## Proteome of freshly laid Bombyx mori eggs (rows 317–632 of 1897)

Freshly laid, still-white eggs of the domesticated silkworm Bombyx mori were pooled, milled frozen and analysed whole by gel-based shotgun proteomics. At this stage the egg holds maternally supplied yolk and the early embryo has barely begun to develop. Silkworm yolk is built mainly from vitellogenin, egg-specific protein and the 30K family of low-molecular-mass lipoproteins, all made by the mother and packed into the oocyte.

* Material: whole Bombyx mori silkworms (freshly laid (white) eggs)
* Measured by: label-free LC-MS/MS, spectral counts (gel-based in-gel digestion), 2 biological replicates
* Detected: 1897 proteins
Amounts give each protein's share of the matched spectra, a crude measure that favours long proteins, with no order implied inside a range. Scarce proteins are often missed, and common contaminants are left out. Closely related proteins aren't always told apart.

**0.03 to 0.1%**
Gene or accession,Description
100101164,Isocitrate dehydrogenase
100302607,Beta-galactosidase
100329147,Adenylate kinase
100379187,Coatomer subunit beta'
100422789,DJ-1/PfpI domain-containing protein
100499495,DRBM domain-containing protein
100862800,Arylphorin
101735480,Ribosome maturation protein SBDS
101735495,Endoplasmic reticulum transmembrane protein
101735717,ATPase ASNA1 homolog
101735811,"Succinate dehydrogenase [ubiquinone] flavoprotein subunit, mitochondrial"
101736202,Ketoreductase domain-containing protein
101736506,peptidylprolyl isomerase
101737255,Eukaryotic translation initiation factor 3 subunit M
101737635,15-hydroxyprostaglandin dehydrogenase
101737646,Citrate synthase
101737820,Serine/threonine-protein phosphatase
101737946,26S proteasome non-ATPase regulatory subunit 8
101737960,GB1/RHD3-type G domain-containing protein
101738938,F-actin-capping protein subunit alpha
101738979,Delta(24)-sterol reductase
101739881,Succinate--CoA ligase
101740108,EndoU domain-containing protein
101740671,polo kinase
101740694,Aldehyde dehydrogenase domain-containing protein
101740883,Lysine--tRNA ligase
101741265,Calcyclin-binding protein
101741313,Vasa intronic protein
101741734,Cytoplasmic dynein 1 intermediate chain
101741966,Multifunctional fusion protein
101742073,Nuclear pore protein
101742938,STI1 domain-containing protein
101743384,serine--tRNA ligase
101745369,Inositol-3-phosphate synthase
101745576,acid phosphatase
101745599,"Probable enoyl-CoA hydratase, mitochondrial"
101745603,Inositol polyphosphate 1-phosphatase
101745802,AAA+ ATPase domain-containing protein
101745852,proteasome endopeptidase complex
101745878,Regucalcin
101745887,Aminopeptidase
101746250,RNA helicase
101746261,Glucosidase 2 subunit beta
101747148,Transcription factor BTF3
110384695,ribose-5-phosphate isomerase
692455,ATP-binding cassette sub-family E member 1
692460,G protein alpha subunit Go
692573,Serpin domain-containing protein
692608,Dihydrolipoyl dehydrogenase
692750,RRM domain-containing protein
692790,30K protein 13
692809,Endothelial-monocyte activating polypeptide II
692811,Electron transfer flavoprotein subunit beta
692819,Glutathione S-transferase omega 1
692850,Uridine 5'-monophosphate synthase
692888,Lysosomal thiol reductase IP30
692900,Proteasome 26S non-ATPase subunit 12
692913,Troponin T
692932,coproporphyrinogen oxidase
692937,Eukaryotic peptide chain release factor subunit 1
692950,palmitoyl-protein hydrolase
692957,Nuclear migration protein nudC
692984,Vacuolar ATP synthase subunit D
692988,Aldehyde dehydrogenase domain-containing protein
692990,DnaJ homolog subfamily A member 1
693000,Yellow-fa
693060,Bm cdc2
693100,Serpin domain-containing protein
693113,26S proteasome non-ATPase regulatory subunit 13
732902,Rab7
732922,Proteasome subunit alpha type
732928,Ubiquitin conjugating enzyme E2
732953,Peptidase M1 leukotriene A4 hydrolase/aminopeptidase C-terminal domain-containing protein
732965,ATP synthase subunit gamma
732998,Proteasome subunit alpha type
733005,Arylphorin
733012,Guanine nucleotide-binding protein G(I)/G(S)/G(T) subunit beta-1
733013,Insulin-related peptide binding protein
733015,Mitochondrial aldehyde dehydrogenase
733022,"Phosphate carrier protein, mitochondrial"
733114,Oligomycin sensitivity conferral protein
733124,Proteasome subunit beta
733131,26S proteasome non-ATPase regulatory subunit 7
778456,ADP-ribosylation factor
778459,Annexin
778466,Prostaglandin reductase 1
778476,Myofilin variant A
778502,Eukaryotic initiation factor 5C
A0A8R1WEF7,Gelsolin-like domain-containing protein
A0A8R1WF28,Cytochrome P450
A0A8R1WF36,Uncharacterized protein
A0A8R1WFH8,Valine--tRNA ligase
A0A8R1WFH9,Hemolymph juvenile hormone binding protein
A0A8R1WGX6,Cytoplasmic aconitate hydratase
A0A8R1WGZ3,Vacuolar protein sorting-associated protein 35
A0A8R1WHG7,Poly [ADP-ribose] polymerase
A0A8R1WHH6,DNA/RNA non-specific endonuclease domain-containing protein
A0A8R1WHP0,Metal transporter CNNM4
A0A8R1WIC2,Endoplasmic reticulum resident protein 29
A0A8R1WID8,Aspartate aminotransferase
A0A8R1WIK7,La protein homolog
A0A8R1WIL8,Phosphatidylinositol transfer protein N-terminal domain-containing protein
A0A8R1WJ54,Trifunctional purine biosynthetic protein adenosine-3
A0A8R1WJ60,Exportin-1
A0A8R1WJE0,Ketoreductase domain-containing protein
A0A8R1WKE7,RNA helicase
A0A8R1WKP8,Phospholipase A-2-activating protein
A0A8R1WKZ1,Inosine-5'-monophosphate dehydrogenase
A0A8R1WL72,AP complex subunit beta
A0A8R1WL78,Cytosolic purine 5'-nucleotidase
A0A8R1WLN7,K Homology domain-containing protein
A0A8R1WLU6,RNA helicase
A0A8R1WNH8,Phosphoribosylformylglycinamidine synthase
A0A8R1WNI2,phospholipase A2
A0A8R1WNL8,Uncharacterized protein
A0A8R1WNM9,"Probable methylmalonate-semialdehyde/malonate-semialdehyde dehydrogenase [acylating], mitochondrial"
A0A8R1WP91,Protein unc-13 homolog 4B
A0A8R1WPI0,threonine--tRNA ligase
A0A8R2AFG3,Spherulin-2A
A0A8R2AGK3,OV-16 antigen
A0A8R2AH50,Uncharacterized protein
A0A8R2AHG8,"Asparagine--tRNA ligase, cytoplasmic"
A0A8R2AHX6,PH domain-containing protein
A0A8R2AJF4,Protein MEMO1
A0A8R2AJK6,CRAL-TRIO domain-containing protein
A0A8R2AJL6,Beta-hexosaminidase
A0A8R2AJM6,Kinesin motor domain-containing protein
A0A8R2AJN6,S-formylglutathione hydrolase
A0A8R2AJP2,C2 domain-containing protein
A0A8R2AKD1,Fatty acyl-CoA reductase
A0A8R2AKD3,Histone acetyltransferase type B catalytic subunit
A0A8R2AKR1,Methionine aminopeptidase 2
A0A8R2AL95,dihydropyrimidinase
A0A8R2ALF4,type I protein arginine methyltransferase
A0A8R2ALI7,Carboxylesterase type B domain-containing protein
A0A8R2ALJ9,Tetratricopeptide SHNi-TPR domain-containing protein
A0A8R2ALR6,Proteasome subunit beta
A0A8R2ALT7,Proteasome subunit beta
A0A8R2ANA7,"Isoleucine--tRNA ligase, cytoplasmic"
A0A8R2ANX3,RRM domain-containing protein
A0A8R2ANZ7,"phosphoglucomutase (alpha-D-glucose-1,6-bisphosphate-dependent)"
A0A8R2APL8,CN hydrolase domain-containing protein
A0A8R2APX9,Eukaryotic translation initiation factor 3 subunit L
A0A8R2AQE0,Letm1 RBD domain-containing protein
A0A8R2AQK8,deoxyribose-phosphate aldolase
A0A8R2AR60,Uncharacterized protein
A0A8R2ARM1,"10 kDa heat shock protein, mitochondrial"
A0A8R2AS55,Malate dehydrogenase
A0A8R2ASE3,(S)-3-amino-2-methylpropionate transaminase
A0A8R2ASS0,Ras-like GTP-binding protein Rho1
A0A8R2AST6,MSP domain-containing protein
A0A8R2AW52,Sorting nexin
A0A8R2C4W9,Short-chain dehydrogenase/reductase 3
A0A8R2C5H8,"Lon protease homolog, mitochondrial"
A0A8R2C5U1,UTP--glucose-1-phosphate uridylyltransferase
A0A8R2C6E9,Cytochrome c oxidase assembly protein COX15 homolog
A0A8R2C6M2,TOG domain-containing protein
A0A8R2C754,Large ribosomal subunit protein eL6
A0A8R2C7A0,Tubulin beta chain
A0A8R2C7E1,Coronin
A0A8R2C7U8,Nicotinate phosphoribosyltransferase
A0A8R2C9D5,Aspartyl/asparaginy/proline hydroxylase domain-containing protein
A0A8R2CAE7,Protein transport protein SEC23
A0A8R2DJY0,DNA replication licensing factor MCM5
A0A8R2DLR8,Uncharacterized protein
A0A8R2DM83,Protein ROP
A0A8R2DMN2,Leucine carboxyl methyltransferase 1
A0A8R2DN33,Dynamin
A0A8R2DND5,long-chain-fatty-acid--CoA ligase
A0A8R2DNT8,PX domain-containing protein
A0A8R2DP16,Constitutive coactivator of PPAR-gamma-like protein 1
A0A8R2DPG3,Microvitellogenin-like
A0A8R2G9B1,SAM domain-containing protein
A0A8R2GA92,Glutaminyl-peptide cyclotransferase
A0A8R2GAX5,ABC-type glutathione-S-conjugate transporter
A0A8R2GBD8,Glutaredoxin domain-containing protein
A0A8R2GE06,Mitochondrial-processing peptidase subunit beta
A0A8R2HKT6,Amidase domain-containing protein
A0A8R2HLT8,Prostamide/prostaglandin F synthase
A0A8R2HQ76,Rieske domain-containing protein
A0A8R2HQE7,Uncharacterized protein
A0A8R2HQL2,phosphoinositide 5-phosphatase
A0A8R2LUC2,RRM domain-containing protein
A0A8R2LUL6,FYVE-type domain-containing protein
A0A8R2LUN3,Maestro heat-like repeat-containing protein family member 1
A0A8R2LUS0,Angiotensin-converting enzyme
A0A8R2LWA9,Nodal modulator 1
A0A8R2LWH9,Yellow-b
A0A8R2LWQ7,MHD domain-containing protein
A0A8R2LWW5,DNA repair protein RAD50
A0A8R2LXM0,Tudor domain-containing protein
A0A8R2LXT5,thioredoxin-disulfide reductase (NADPH)
A0A8R2LXX0,V-type proton ATPase subunit a
A0A8R2LXZ4,Nuclear pore complex protein Nup154
A0A8R2LY49,alanine transaminase
A0A8R2LYG4,DNA primase
A0A8R2LYN6,EGF-like domain-containing protein
A0A8R2LYU6,Glucose-methanol-choline oxidoreductase N-terminal domain-containing protein
A0A8R2LZA7,Nucleoprotein TPR
A0A8R2LZJ5,Xaa-Pro aminopeptidase ApepP
A0A8R2LZS8,Unconventional myosin-Va
A0A8R2M102,leucine--tRNA ligase
A0A8R2M171,Hamartin
A0A8R2M1B2,NADP-dependent oxidoreductase domain-containing protein
A0A8R2M252,E3 SUMO-protein ligase RanBP2
A0A8R2M283,histidine--tRNA ligase
A0A8R2M3F3,CHK kinase-like domain-containing protein
A0A8R2M4E2,Hemolin
A0A8R2M533,Proteasome subunit alpha type
A0A8R2M539,Tyrosine--tRNA ligase
A0A8R2M7B4,Karst
A0A8R2M7K3,Histone-binding protein RBBP4-like N-terminal domain-containing protein
A0A8R2M7N5,Serine/threonine-protein phosphatase 6 regulatory subunit 3
A0A8R2M8L4,Uncharacterized protein
A0A8R2M8Z1,Eukaryotic translation initiation factor 4 gamma 3-like
A0A8R2M9R1,MICOS complex subunit MIC60
A0A8R2M9T4,Vanin C-terminal domain-containing protein
A0A8R2MA54,NSFL1 cofactor p47
A0A8R2MBY7,Protein transport protein Sec31A
A0A8R2QTS7,RNase H type-1 domain-containing protein
A0A8R2QVL9,Protein furry
A0A8R2QVU5,AAA+ ATPase domain-containing protein
A0A8R2QW91,glycogenin glucosyltransferase
A0A8R2QYR7,ATP-dependent RNA helicase
A0A8R2QZG2,Ommochrome-binding protein-like
A0A8R2R075,Uncharacterized protein
A0A8R2R0K6,Acyl-coenzyme A oxidase
A0A8R2R1G5,Rap-GAP domain-containing protein
A0A8R2R390,Rabankyrin-5
A0A8R2R3R1,Cystathionine beta-synthase
A0A8R2R4F0,Kinesin light chain
A0A8R2R4I3,COP9 signalosome complex subunit 4
A0A8R2R4Z5,Extended synaptotagmin-2
A0A8R2R505,UDP-glucose:glycoprotein glucosyltransferase
A0A8R2R6N7,Glucose-methanol-choline oxidoreductase N-terminal domain-containing protein
A0A8R2R6V8,Coiled-coil domain-containing protein 6
A0A8R2R7P3,Uncharacterized protein
A0A8R2R834,BAG family molecular chaperone regulator 2
A0A8R2R8E3,Small ribosomal subunit protein uS13
A0A8R2R8H8,NAD(P)-binding domain-containing protein
A0A8R2R8L7,"Dihydrolipoyllysine-residue succinyltransferase component of 2-oxoglutarate dehydrogenase complex, mitochondrial"
A0A8R2R8Q2,SSD domain-containing protein
A0A8R2R9Y5,Adenylosuccinate synthetase
AACT_Bm,acetyl-CoA C-acetyltransferase
ald1,Aldo-keto reductase
Bm-pxt,Chorion peroxidase
Bm44,Bm44
BmGlcNAcase2,Beta-hexosaminidase
BmPSI,Bombyx homolog of P-element somatic inhibitor
BmRPA2,Replication protein A middle subunit
bmtub3,Tubulin beta chain
BYB,Y-box protein
cJHBP,Cytosolic juvenile hormone binding protein 36 kDa subunit
cna,Serine/threonine-protein phosphatase
COPD,Coatomer subunit delta
copg1,Coatomer subunit gamma
CRT,Calreticulin
CYP315A1,"Cholesterol side-chain cleavage enzyme, mitochondrial"
Dicer-2,DICER-2
E7E2K2,Saposin-like protein
e96h0303,Uncharacterized protein
ef-1d,Elongation factor 1 delta
eIF2g,protein-synthesizing GTPase
eIF3-S9,Eukaryotic translation initiation factor 3 subunit B
eIF5A,Eukaryotic translation initiation factor 5A
gpx,Glutathione peroxidase
GST delta,Glutathione S-transferase delta
HMG-S_Bm,Hydroxymethylglutaryl-CoA synthase
Hsp21.4,Heat shock protein hsp21.4
Hsp23.7,Heat shock protein hsp23.7
hyi,Putative hydroxypyruvate isomerase
LOC692759,Reticulocalbin-3
Mn sod,Superoxide dismutase
MRE11,Double-strand break repair protein
NPC2a,Niemann-Pick disease type-C2 like protein
P29522,Elongation factor 1-beta'
PCNA,Proliferating cell nuclear antigen
PGLYM,Phosphoglycerate mutase
Q19KB8,Ras-related GTP-binding protein Rab11
Q1G0N2,Bmp-2
Q1HPW4,Eukaryotic translation initiation factor 3 subunit I
Q2F5T4,ATP synthase subunit b
Q68HB4,Profilin
RpL10,Large ribosomal subunit protein uL16
RpL10A,Large ribosomal subunit protein uL1
RpL11,Ribosomal protein L11
RpL13,60S ribosomal protein L13
RpL13A,Large ribosomal subunit protein uL13
RpL14,Large ribosomal subunit protein eL14
RpL15,Ribosomal protein L15
RpL17,Large ribosomal subunit protein uL22
RpL18,Large ribosomal subunit protein eL18
RpL18A,60S ribosomal protein L18a
RpL19,Ribosomal protein L19
RpL23A,Ribosomal protein L23A
RpL24,Large ribosomal subunit protein eL24
RpL26,Ribosomal protein L26
RpL28,Large ribosomal subunit protein eL28
RpL35A,Large ribosomal subunit protein eL33
RpL7A,60S ribosomal protein L7a
RpL9,Large ribosomal subunit protein uL6
RpS11-1,Small ribosomal subunit protein uS17
RpS13,Small ribosomal subunit protein uS15
RpS15A,Ribosomal protein S15A
RpS17,Small ribosomal subunit protein eS17
RpS19,Ribosomal protein S19
RpS2,Small ribosomal subunit protein uS5
RpS5,Ribosomal protein S5
RpS6,40S ribosomal protein S6
RpS7,40S ribosomal protein S7
RpS8,40S ribosomal protein S8
RpS9,Small ribosomal subunit protein uS4
S23,Small ribosomal subunit protein uS12
SFPQ,Splicing factor proline-and glutamine-rich
SPH1,Phenoloxidase-activating factor 2
Tctp,Translationally-controlled tumor protein homolog